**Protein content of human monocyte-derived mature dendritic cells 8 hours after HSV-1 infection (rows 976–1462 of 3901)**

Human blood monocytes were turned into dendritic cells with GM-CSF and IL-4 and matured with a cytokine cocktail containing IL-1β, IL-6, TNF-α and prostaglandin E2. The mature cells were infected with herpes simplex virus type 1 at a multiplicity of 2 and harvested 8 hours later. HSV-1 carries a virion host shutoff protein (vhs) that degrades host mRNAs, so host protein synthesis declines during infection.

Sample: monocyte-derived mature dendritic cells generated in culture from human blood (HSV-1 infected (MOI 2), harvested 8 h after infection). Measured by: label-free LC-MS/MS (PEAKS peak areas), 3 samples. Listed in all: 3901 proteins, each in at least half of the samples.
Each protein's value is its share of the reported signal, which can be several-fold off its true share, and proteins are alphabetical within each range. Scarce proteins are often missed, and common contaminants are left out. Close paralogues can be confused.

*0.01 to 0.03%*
- AARS1 – Alanine--tRNA ligase, cytoplasmic
- ABHD14B – Putative protein-lysine deacylase ABHD14B
- ACAA1 – 3-ketoacyl-CoA thiolase, peroxisomal
- ACOT7 – Cytosolic acyl coenzyme A thioester hydrolase
- ACTR1B – Beta-centractin
- ADA – Adenosine deaminase
- ADGRE5 – Adhesion G protein-coupled receptor E5
- ADSS2 – Adenylosuccinate synthetase isozyme 2
- ALDH16A1 – Aldehyde dehydrogenase family 16 member A1
- AMPD2 – AMP deaminase 2
- ANKLE2 – Ankyrin repeat and LEM domain-containing protein 2
- ANP32E – Acidic leucine-rich nuclear phosphoprotein 32 family member E
- AP1G1 – AP-1 complex subunit gamma-1
- AP2A2 – AP-2 complex subunit alpha-2
- APBB1IP – Amyloid beta A4 precursor protein-binding family B member 1-interacting protein
- API5 – Apoptosis inhibitor 5
- ARF6 – ADP-ribosylation factor 6
- ARHGEF1 – Rho guanine nucleotide exchange factor 1
- ARRB2 – Beta-arrestin-2
- ASAP1 – Arf-GAP with SH3 domain ANK repeat and PH domain-containing protein 1
- ATP13A1 – Endoplasmic reticulum transmembrane helix translocase
- ATP1B1 – Sodium/potassium-transporting ATPase subunit beta-1
- ATP6V1D – V-type proton ATPase subunit D
- ATRX – Transcriptional regulator ATRX
- BTF3L4 – Transcription factor BTF3 homolog 4
- BUB3 – Mitotic checkpoint protein BUB3
- C17orf49 – Chromosome 17 open reading frame 49
- CAPRIN1 – Caprin-1
- CASP7 – Caspase-7
- CBX3 – Chromobox protein homolog 3
- CCAR2 – Cell cycle and apoptosis regulator protein 2
- CCDC47 – PAT complex subunit CCDC47
- CCT3 – T-complex protein 1 subunit gamma
- CD276 – CD276 antigen
- CD58 – CD58 antigen (Lymphocyte function-associated antigen 3) isoform CRA_c
- CD81 – Tetraspanin
- CDC42SE2 – CDC42 small effector protein 2
- CDKN2AIP – CDKN2A-interacting protein
- CHORDC1 – Cysteine and histidine-rich domain-containing protein 1
- CLTB – Clathrin light chain B
- COLGALT1 – Procollagen galactosyltransferase 1
- COPS2 – COP9 signalosome complex subunit 2
- COPS3 – COP9 signalosome complex subunit 3
- CPNE1 – Copine-1
- CPNE3 – Copine-3
- CRKL – Crk-like protein
- CRYZL1 – Quinone oxidoreductase-like protein 1
- CSE1L – Exportin-2
- CSNK2A1 – Casein kinase II subunit alpha
- CSNK2B – Casein kinase II subunit beta
- CSRP1 – Cysteine and glycine-rich protein 1
- CTSC – Dipeptidyl peptidase 1
- CTSH – Pro-cathepsin H
- CVC1 – Capsid vertex component 1 from Human herpesvirus 1
- CYC1 – Cytochrome c1, heme protein, mitochondrial
- CYFIP1 – Cytoplasmic FMR1-interacting protein 1
- CYP27A1 – Sterol 26-hydroxylase, mitochondrial
- CZIB – CXXC motif containing zinc binding protein
- DCXR – L-xylulose reductase
- DDAH2 – Putative hydrolase DDAH2
- DDB1 – DNA damage-binding protein 1
- DDRGK1 – DDRGK domain-containing protein 1
- DDX5 – Probable ATP-dependent RNA helicase DDX5
- DERA – Deoxyribose-phosphate aldolase
- DHCR24 – Delta(24)-sterol reductase
- DHRS11 – Dehydrogenase/reductase SDR family member 11
- DHX15 – ATP-dependent RNA helicase DHX15
- DLAT – Dihydrolipoyllysine-residue acetyltransferase component of pyruvate dehydrogenase complex, mitochondrial
- DNAJA1 – DnaJ homolog subfamily A member 1
- DNPH1 – 2'-deoxynucleoside 5'-phosphate N-hydrolase 1
- DOCK10 – Dedicator of cytokinesis protein 10
- DOCK2 – Dedicator of cytokinesis protein 2
- DPP7 – Dipeptidyl peptidase 2
- DPP9 – Dipeptidyl peptidase 9
- DRAP1 – Dr1-associated corepressor
- DSTN – Destrin
- DUSP3 – Dual specificity protein phosphatase 3
- ECI1 – Enoyl-CoA delta isomerase 1, mitochondrial
- EEA1 – Early endosome antigen 1
- EFTUD2 – 116 kDa U5 small nuclear ribonucleoprotein component
- EHD1 – EH domain-containing protein 1
- EIF2S3 – Eukaryotic translation initiation factor 2 subunit 3
- EIF3B – Eukaryotic translation initiation factor 3 subunit B
- EIF3C – Eukaryotic translation initiation factor 3 subunit C
- EIF3G – Eukaryotic translation initiation factor 3 subunit G
- EIF3K – Eukaryotic translation initiation factor 3 subunit K
- EIF3L – Eukaryotic translation initiation factor 3 subunit L
- EIF4A2 – Eukaryotic initiation factor 4A-II
- EIF5B – Eukaryotic translation initiation factor 5B
- EPHX1 – Epoxide hydrolase 1
- EPS15 – Epidermal growth factor receptor substrate 15
- ERGIC1 – Endoplasmic reticulum-Golgi intermediate compartment protein 1
- F8W031 – DUF3456 domain-containing protein
- FAM120A – Constitutive coactivator of PPAR-gamma-like protein 1
- FAU – Ubiquitin-like FUBI-ribosomal protein eS30 fusion protein
- FDFT1 – Squalene synthase
- FIS1 – Mitochondrial fission 1 protein
- FKBP4 – Peptidyl-prolyl cis-trans isomerase FKBP4
- FMNL1 – Formin-like protein 1
- FOCAD – Focadhesin
- FUBP3 – Far upstream element-binding protein 3
- G3BP1 – Ras GTPase-activating protein-binding protein 1
- GALK1 – Galactokinase
- GBP1 – Guanylate-binding protein 1
- GFM1 – Elongation factor G, mitochondrial
- GGCT – Gamma-glutamylcyclotransferase
- gH – Envelope glycoprotein H from Human herpesvirus 1
- GIMAP4 – GTPase IMAP family member 4
- GK – Glycerol kinase
- GLRX3 – Glutaredoxin-3
- GMFG – Glia maturation factor gamma
- GNAQ – Guanine nucleotide-binding protein G(q) subunit alpha
- GORASP2 – Golgi reassembly-stacking protein 2
- GOT1 – Aspartate aminotransferase, cytoplasmic
- GPD1 – Glycerol-3-phosphate dehydrogenase [NAD(+)], cytoplasmic
- GPX4 – Glutathione peroxidase
- GRSF1 – G-rich sequence factor 1
- GSPT2 – Eukaryotic peptide chain release factor GTP-binding subunit ERF3B
- GSS – Glutathione synthetase
- H0YHG0 – DnaJ homolog subfamily C member 14
- H1-10 – Histone H1.10
- HARS1 – Histidine--tRNA ligase, cytoplasmic
- HDLBP – High density lipoprotein binding protein (Vigilin) isoform CRA_a
- HMGCL – Hydroxymethylglutaryl-CoA lyase, mitochondrial
- HMOX1 – Heme oxygenase 1
- HMOX2 – Heme oxygenase 2
- HN1L – Hematological and neurological-expressed 1-like protein
- HNMT – Histamine N-methyltransferase
- HSDL2 – Hydroxysteroid dehydrogenase-like protein 2
- HTATIP2 – Oxidoreductase HTATIP2
- IARS – Isoleucine--tRNA ligase cytoplasmic
- IL16 – Pro-interleukin-16
- ILK – Scaffold protein ILK
- INF2 – Inverted formin-2
- IQGAP2 – Ras GTPase-activating-like protein IQGAP2
- ISOC1 – Isochorismatase domain-containing protein 1
- ITGB1 – Integrin beta-1
- ITGB2 – Integrin beta-2
- ITPK1 – Inositol-tetrakisphosphate 1-kinase
- KCNAB2 – Voltage-gated potassium channel subunit beta-2
- KIAA1671 – Uncharacterized protein KIAA1671
- KLC1 – Kinesin light chain 1
- KPNA4 – Importin subunit alpha-3
- LARS1 – Leucine--tRNA ligase, cytoplasmic
- LBR – Delta(14)-sterol reductase LBR
- LETM1 – Mitochondrial proton/calcium exchanger protein
- LIMS1 – LIM and senescent cell antigen-like-containing domain protein 1
- LMNB2 – Lamin-B2
- LPP – Lipoma-preferred partner
- LRRC47 – Leucine-rich repeat-containing protein 47
- MALT1 – Mucosa-associated lymphoid tissue lymphoma translocation protein 1
- MAP1S – Microtubule-associated protein 1S
- MOGS – Mannosyl-oligosaccharide glucosidase
- MYO18A – Unconventional myosin-XVIIIa
- NDUFA10 – NADH dehydrogenase [ubiquinone] 1 alpha subcomplex subunit 10 mitochondrial
- NDUFB10 – NADH dehydrogenase [ubiquinone] 1 beta subcomplex subunit 10
- NDUFS1 – NADH-ubiquinone oxidoreductase 75 kDa subunit, mitochondrial
- NDUFS2 – NADH dehydrogenase [ubiquinone] iron-sulfur protein 2, mitochondrial
- NEC1 – Nuclear egress protein 1 from Human herpesvirus 1
- NIPSNAP2 – Protein NipSnap homolog 2
- NME1 – Nucleoside diphosphate kinase A
- NMT1 – Glycylpeptide N-tetradecanoyltransferase 1
- NPLOC4 – Nuclear protein localization protein 4 homolog
- NR4A3 – Nuclear receptor subfamily 4 group A member 3
- NRBP1 – Nuclear receptor-binding protein
- NSDHL – Sterol-4-alpha-carboxylate 3-dehydrogenase, decarboxylating
- NSFL1C – NSFL1 cofactor p47
- NSUN2 – RNA cytosine C(5)-methyltransferase NSUN2
- NUDC – Nuclear migration protein nudC
- NUDT21 – Cleavage and polyadenylation specificity factor subunit 5
- OLA1 – Obg-like ATPase 1
- OSGEP – tRNA N6-adenosine threonylcarbamoyltransferase
- PABPN1 – Polyadenylate-binding protein 2
- PADI2 – Protein-arginine deiminase type-2
- PARVG – Gamma-parvin
- PBX2 – Pre-B-cell leukemia transcription factor 2
- PDCD10 – Programmed cell death protein 10
- PDCD5 – Programmed cell death protein 5
- PDCL3 – Phosducin-like protein 3
- PDLIM5 – PDZ and LIM domain protein 5
- PFDN2 – Prefoldin subunit 2
- PGRMC1 – Membrane-associated progesterone receptor component 1
- PHB1 – Prohibitin 1
- PHGDH – D-3-phosphoglycerate dehydrogenase
- PITPNA – Phosphatidylinositol transfer protein alpha isoform
- PLBD1 – Phospholipase B-like 1
- PLCB2 – 1-phosphatidylinositol 4,5-bisphosphate phosphodiesterase beta-2
- PLCG2 – 1-phosphatidylinositol 4,5-bisphosphate phosphodiesterase gamma-2
- PLEKHO2 – Pleckstrin homology domain-containing family O member 2
- PLP2 – Proteolipid protein 2
- PLPBP – Pyridoxal phosphate homeostasis protein
- PNPLA6 – Patatin-like phospholipase domain-containing protein 6
- PPA2 – Inorganic pyrophosphatase 2, mitochondrial
- PPIF – Peptidyl-prolyl cis-trans isomerase F, mitochondrial
- PPM1A – Protein phosphatase 1A
- PPP1R2 – Protein phosphatase inhibitor 2
- PRDX4 – Peroxiredoxin-4
- PREX1 – Phosphatidylinositol 3,4,5-trisphosphate-dependent Rac exchanger 1 protein
- PRPF8 – Pre-mRNA-processing-splicing factor 8
- PSMB7 – Proteasome subunit beta type-7
- PSMC1 – 26S proteasome regulatory subunit 4
- PSMD8 – 26S proteasome non-ATPase regulatory subunit 8
- PSMD9 – 26S proteasome non-ATPase regulatory subunit 9
- PTBP3 – Polypyrimidine tract-binding protein 3
- PTGES2 – Prostaglandin E synthase 2
- PYGL – Glycogen phosphorylase, liver form
- PYM1 – Partner of Y14 and mago
- RAB32 – Ras-related protein Rab-32
- RAB7B – Ras-related protein Rab-7b
- RAB9A – Ras-related protein Rab-9A
- RABEPK – Rab9 effector protein with kelch motifs
- RALB – Ras-related protein Ral-B
- RANGAP1 – Ran GTPase-activating protein 1
- RAP2B – Ras-related protein Rap-2b
- RBBP4 – Histone-binding protein RBBP4
- RBM14 – RNA-binding protein 14
- RBM8A – RNA-binding protein 8A
- RCC2 – Protein RCC2
- RCSD1 – CapZ-interacting protein
- RDH11 – Retinol dehydrogenase 11
- RECQL – ATP-dependent DNA helicase Q1
- RHOC – Rho-related GTP-binding protein RhoC
- RHOF – Rho-related GTP-binding protein RhoF
- RNF213 – E3 ubiquitin-protein ligase RNF213
- RP2 – Protein XRP2
- RPAP3 – RNA polymerase II-associated protein 3
- RPL23 – Large ribosomal subunit protein uL14
- RPL35A – Large ribosomal subunit protein eL33
- RPS21 – 40S ribosomal protein S21
- RPS23 – Small ribosomal subunit protein uS12
- RPS29 – Small ribosomal subunit protein uS14
- RPS6 – Small ribosomal subunit protein eS6
- RPS6KA1 – Ribosomal protein S6 kinase
- RPS6KA3 – Ribosomal protein S6 kinase alpha-3
- RTCB – RNA-splicing ligase RtcB homolog
- RUFY1 – RUN and FYVE domain-containing protein 1
- RUVBL1 – RuvB-like 1
- SASH3 – SAM and SH3 domain-containing protein 3
- SCAMP3 – Secretory carrier-associated membrane protein 3
- SCFD1 – Sec1 family domain-containing protein 1
- SCPEP1 – Retinoid-inducible serine carboxypeptidase
- SDHB – Succinate dehydrogenase [ubiquinone] iron-sulfur subunit, mitochondrial
- SEC13 – Protein SEC13 homolog
- SEC23A – Protein transport protein Sec23A
- SEC24C – Protein transport protein Sec24C
- SEC24D – Protein transport protein Sec24D
- SEC61A1 – Protein transport protein Sec61 subunit alpha isoform 1
- SEPT11 – Septin 11 isoform CRA_b
- SERPINB2 – Plasminogen activator inhibitor 2
- SERPINB8 – Serpin B8
- SF3A1 – Splicing factor 3A subunit 1
- SF3A3 – Splicing factor 3A subunit 3
- SF3B3 – Splicing factor 3B subunit 3
- SFXN3 – Sideroflexin-3
- SGTA – Small glutamine-rich tetratricopeptide repeat-containing protein alpha
- SHTN1 – Shootin-1
- SLC16A3 – Monocarboxylate transporter 4
- SLC25A11 – Mitochondrial 2-oxoglutarate/malate carrier protein
- SMAP – Small acidic protein
- SNRNP200 – U5 small nuclear ribonucleoprotein 200 kDa helicase
- SNRNP70 – U1 small nuclear ribonucleoprotein 70 kDa
- SNRPA1 – U2 small nuclear ribonucleoprotein A'
- SNRPF – Small nuclear ribonucleoprotein F
- SNU13 – NHP2-like protein 1
- SNX1 – Sorting nexin-1
- SNX5 – Sorting nexin-5
- SNX9 – Sorting nexin-9
- SPG21 – Maspardin
- SPINT1 – Kunitz-type protease inhibitor 1
- SRP68 – Signal recognition particle subunit SRP68
- SRP72 – Signal recognition particle subunit SRP72
- SRP9 – Signal recognition particle 9 kDa protein
- STAT1 – Signal transducer and activator of transcription 1-alpha/beta
- STAT6 – Signal transducer and activator of transcription 6
- STK10 – Serine/threonine-protein kinase 10
- STK24 – Serine/threonine-protein kinase 24
- STT3A – Dolichyl-diphosphooligosaccharide--protein glycosyltransferase subunit STT3A
- STX12 – Syntaxin-12
- SUCLA2 – Succinate--CoA ligase [ADP-forming] subunit beta, mitochondrial
- SUCLG2 – Succinate--CoA ligase [GDP-forming] subunit beta, mitochondrial
- SULT1A1 – Sulfotransferase 1A1
- SYK – Tyrosine-protein kinase SYK
- TES – Testin
- TFG – Protein TFG
- THEMIS2 – Protein THEMIS2
- TIMM13 – Mitochondrial import inner membrane translocase subunit Tim13
- TM9SF3 – Transmembrane 9 superfamily member 3
- TMED5 – Transmembrane emp24 domain-containing protein 5
- TMEM33 – Transmembrane protein 33
- TNFAIP8 – Tumor necrosis factor alpha-induced protein 8
- TOLLIP – Toll-interacting protein
- TOM1 – Target of Myb1 membrane trafficking protein
- TRADD – Tumor necrosis factor receptor type 1-associated DEATH domain protein
- TRAFD1 – TRAF-type zinc finger domain-containing protein 1
- TRIM25 – E3 ubiquitin/ISG15 ligase TRIM25
- TRMT6 – tRNA (adenine(58)-N(1))-methyltransferase non-catalytic subunit TRM6
- TTLL12 – Tubulin--tyrosine ligase-like protein 12
- TXNL1 – Thioredoxin-like protein 1
- U2AF1 – Splicing factor U2AF 35 kDa subunit
- UBA2 – SUMO-activating enzyme subunit 2
- UBA7 – Ubiquitin-like modifier-activating enzyme 7
- UBAP2L – Ubiquitin-associated protein 2-like
- UBE2I – SUMO-conjugating enzyme
- UBE2K – Ubiquitin-conjugating enzyme E2 K
- UBE2Z – Ubiquitin-conjugating enzyme E2 Z
- UFL1 – E3 UFM1-protein ligase 1
- UL51 – Tegument protein UL51 from Human herpesvirus 1
- UPF1 – Regulator of nonsense transcripts 1
- USP7 – Ubiquitin carboxyl-terminal hydrolase 7
- VAC14 – Protein VAC14 homolog
- VAMP3 – Vesicle-associated membrane protein 3
- VAV2 – Guanine nucleotide exchange factor VAV2
- VPS13C – Intermembrane lipid transfer protein VPS13C
- VPS4B – Vacuolar protein sorting-associated protein 4B
- WASF2 – Actin-binding protein WASF2
- WDFY4 – WD repeat- and FYVE domain-containing protein 4
- XPO7 – Exportin-7
- ZC3H18 – Zinc finger CCCH domain-containing protein 18

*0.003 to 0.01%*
- ABCE1 – ATP-binding cassette sub-family E member 1
- ACE – Angiotensin-converting enzyme
- ACOT13 – Acyl-coenzyme A thioesterase 13
- ACOX1 – Peroxisomal acyl-coenzyme A oxidase 1
- ACSF2 – Medium-chain acyl-CoA ligase ACSF2, mitochondrial
- ACSS2 – Acetyl-coenzyme A synthetase, cytoplasmic
- ACTB – Actin, cytoplasmic 1
- ACTL6A – Actin-like protein 6A
- ADRM1 – Proteasomal ubiquitin receptor ADRM1
- AHCYL1 – S-adenosylhomocysteine hydrolase-like protein 1
- AK3 – GTP:AMP phosphotransferase AK3, mitochondrial
- ALDH3A2 – Aldehyde dehydrogenase family 3 member A2
- ANKFY1 – Rabankyrin-5
- AP3D1 – AP-3 complex subunit delta-1
- AP3S1 – AP-3 complex subunit sigma-1
- ARHGEF7 – Rho guanine nucleotide exchange factor 7
- ARL8A – ADP-ribosylation factor-like protein 8A
- ARPP19 – cAMP-regulated phosphoprotein 19
- ATP2A1 – Sarcoplasmic/endoplasmic reticulum calcium ATPase 1
- ATXN2L – Ataxin-2-like protein
- BOLA2 – BolA-like protein 2
- BRK1 – Protein BRICK1
- C4BPA – C4b-binding protein alpha chain
- CAB39 – Calcium-binding protein 39
- CAMK2D – Calcium/calmodulin-dependent protein kinase (CaM kinase) II delta isoform CRA_e
- CARM1 – Histone-arginine methyltransferase CARM1
- CHMP5 – Charged multivesicular body protein 5
- CHP1 – Calcineurin B homologous protein 1
- CIAO1 – Probable cytosolic iron-sulfur protein assembly protein CIAO1
- CISD2 – CDGSH iron-sulfur domain-containing protein 2
- COPS5 – COP9 signalosome complex subunit 5
- CSDE1 – Cold shock domain-containing protein E1
- CTBP1 – C-terminal-binding protein 1
- CUTA – Protein CutA
- DDX23 – Probable ATP-dependent RNA helicase DDX23
- DDX42 – ATP-dependent RNA helicase DDX42
- DNPEP – Aspartyl aminopeptidase
- DOK2 – Docking protein 2
- DYNLT1 – Dynein light chain Tctex-type 1
- EIF4G2 – Eukaryotic translation initiation factor 4 gamma 2
- ELMO1 – Engulfment and cell motility protein 1
- ELMO2 – Engulfment and cell motility protein 2
- EMD – Emerin
- EML2 – Echinoderm microtubule-associated protein-like 2
- ENOPH1 – Enolase-phosphatase E1
- ENSA – Alpha-endosulfine
- EPPK1 – Epiplakin
- ERLIN2 – Erlin-2
- FAF2 – FAS-associated factor 2
- G3BP2 – Ras GTPase-activating protein-binding protein 2
- gL – Envelope glycoprotein L from Human herpesvirus 1
- GMIP – GEM-interacting protein
- GMPPB – Mannose-1-phosphate guanylyltransferase catalytic subunit beta
- GNAS – Guanine nucleotide-binding protein G(s) subunit alpha isoforms short
- GNPDA1 – Glucosamine-6-phosphate deaminase 1
- GPNMB – Transmembrane glycoprotein NMB
- GUK1 – Guanylate kinase
- HBS1L – HBS1-like protein
- HCK – Tyrosine-protein kinase
- HDAC2 – Histone deacetylase 2
- HEBP2 – Heme-binding protein 2
- HELI – DNA replication helicase from Human herpesvirus 1
- HIBADH – 3-hydroxyisobutyrate dehydrogenase, mitochondrial
- HINT2 – Adenosine 5'-monophosphoramidase HINT2
- HKDC1 – Hexokinase HKDC1
- HLA-DMA – HLA class II histocompatibility antigen, DM alpha chain
- HPS5 – BLOC-2 complex member HPS5
- HSD17B11 – Estradiol 17-beta-dehydrogenase 11
- HUWE1 – E3 ubiquitin-protein ligase HUWE1
- HVCN1 – Voltage-gated hydrogen channel 1
- IARS2 – Isoleucine--tRNA ligase, mitochondrial
- ICP22 – Transcriptional regulator ICP22 from Human herpesvirus 1
- IDH3B – Isocitrate dehydrogenase [NAD] subunit beta, mitochondrial
- IKBKG – NF-kappa-B essential modulator
- INPP5D – Phosphatidylinositol 3,4,5-trisphosphate 5-phosphatase 1
- ISG20 – Interferon-stimulated gene 20 kDa protein
- ITGA5 – Integrin alpha-5
- KIF2A – Kinesin-like protein KIF2A
- LAMTOR2 – Ragulator complex protein LAMTOR2
- LSM2 – U6 snRNA-associated Sm-like protein LSm2
- LSM3 – U6 snRNA-associated Sm-like protein LSm3
- LSM6 – U6 snRNA-associated Sm-like protein LSm6
- LSS – Lanosterol synthase
- LUC7L2 – Putative RNA-binding protein Luc7-like 2
- MAGT1 – Dolichyl-diphosphooligosaccharide--protein glycosyltransferase subunit MAGT1
- MAST4 – Microtubule-associated serine/threonine-protein kinase 4
- MCTS1 – Malignant T-cell-amplified sequence 1
- MINK1 – Misshapen-like kinase 1
- MPDU1 – Mannose-P-dolichol utilization defect 1 protein
- MYO9B – Unconventional myosin-IXb
- MYOF – Myoferlin
- NADSYN1 – Glutamine-dependent NAD(+) synthetase
- NDUFA5 – NADH dehydrogenase [ubiquinone] 1 alpha subcomplex subunit 5
- NDUFA9 – NADH dehydrogenase [ubiquinone] 1 alpha subcomplex subunit 9, mitochondrial
- NDUFS3 – NADH dehydrogenase [ubiquinone] iron-sulfur protein 3, mitochondrial
- NDUFS8 – NADH dehydrogenase [ubiquinone] iron-sulfur protein 8 mitochondrial
- NDUFV1 – NADH dehydrogenase [ubiquinone] flavoprotein 1, mitochondrial
- NEK9 – Serine/threonine-protein kinase Nek9
- NUP107 – Nuclear pore complex protein Nup107
- OGFR – Opioid growth factor receptor
- OSBP – Oxysterol-binding protein 1
- PACS1 – Phosphofurin acidic cluster sorting protein 1
- PCNP – PEST proteolytic signal-containing nuclear protein
- PDCD6 – Programmed cell death protein 6
- PFDN5 – Prefoldin subunit 5
- PGP – Glycerol-3-phosphate phosphatase
- PIN1 – Peptidyl-prolyl cis-trans isomerase NIMA-interacting 1
- PITRM1 – Presequence protease, mitochondrial
- PLAUR – Urokinase plasminogen activator surface receptor
- PMM2 – Phosphomannomutase 2
- POR – NADPH--cytochrome P450 reductase
- PPCS – Phosphopantothenate--cysteine ligase
- PPP1R12A – Protein phosphatase 1 regulatory subunit 12A
- PPP1R14B – Protein phosphatase 1 regulatory subunit 14B
- PPP1R9B – Neurabin-2
- PPP6C – Serine/threonine-protein phosphatase 6 catalytic subunit
- PRKACA – cAMP-dependent protein kinase catalytic subunit alpha
- PRKAR2A – cAMP-dependent protein kinase type II-alpha regulatory subunit
- PSMD10 – 26S proteasome non-ATPase regulatory subunit 10
- PSMD5 – 26S proteasome non-ATPase regulatory subunit 5
- PSPC1 – Paraspeckle component 1
- RAB11FIP1 – Rab11 family-interacting protein 1
- RAB31 – Ras-related protein Rab-31
- RAB4B – Ras-related protein Rab-4B
- RABGGTA – Geranylgeranyl transferase type-2 subunit alpha
- RELA – RELA protein
- RGS10 – Regulator of G-protein signaling 10
- RIPK2 – Receptor-interacting serine/threonine-protein kinase 2
- RPA2 – Replication protein A 32 kDa subunit
- RPL37A – Large ribosomal subunit protein eL43
- RRAGA – Ras-related GTP-binding protein A
- RTRAF – RNA transcription, translation and transport factor protein
- SAR1A – Small COPII coat GTPase SAR1A
- SEC11A – Signal peptidase complex catalytic subunit SEC11
- SEL1L – Protein sel-1 homolog 1
- SEMA7A – Semaphorin-7A
- SERPINB10 – Serpin B10
- SKAP2 – Src kinase-associated phosphoprotein 2
- SLC44A1 – Choline transporter-like protein 1
- SMAP2 – Stromal membrane-associated protein 2
- SMS – Spermine synthase
- SRRT – Serrate RNA effector molecule homolog
- STAT3 – Signal transducer and activator of transcription 3
- STX4 – Syntaxin-4
- TCIRG1 – V-type proton ATPase 116 kDa subunit a 3
- TECR – Very-long-chain enoyl-CoA reductase
- THOP1 – Thimet oligopeptidase
- TMCO1 – Calcium load-activated calcium channel
- TMEM205 – Transmembrane protein 205
- TOMM34 – Mitochondrial import receptor subunit TOM34
- TOMM70 – Mitochondrial import receptor subunit TOM70
- TPM3 – Tropomyosin alpha-3 chain
- TRA2A – Transformer-2 protein homolog alpha
- TRAP1 – Heat shock protein 75 kDa, mitochondrial
- TYROBP – TYRO protein tyrosine kinase-binding protein
- UBA6 – Ubiquitin-like modifier-activating enzyme 6
- UBE2D1 – Ubiquitin-conjugating enzyme E2 D1
- UBE2M – NEDD8-conjugating enzyme Ubc12
- UBE2V2 – Ubiquitin-conjugating enzyme E2 variant 2
- UBE3C – Ubiquitin-protein ligase E3C
- UBR4 – E3 ubiquitin-protein ligase UBR4
- UCHL3 – Ubiquitin carboxyl-terminal hydrolase isozyme L3
- UFD1 – Ubiquitin recognition factor in ER-associated degradation protein 1
- UL13 – Serine/threonine-protein kinase UL13 from Human herpesvirus 1
- USP10 – Ubiquitin carboxyl-terminal hydrolase 10
- USP9X – Ubiquitin carboxyl-terminal hydrolase 9X
- VDAC1 – Non-selective voltage-gated ion channel VDAC1
- VTA1 – Chromosome 6 open reading frame 55 isoform CRA_b
- WBP2 – WW domain-binding protein 2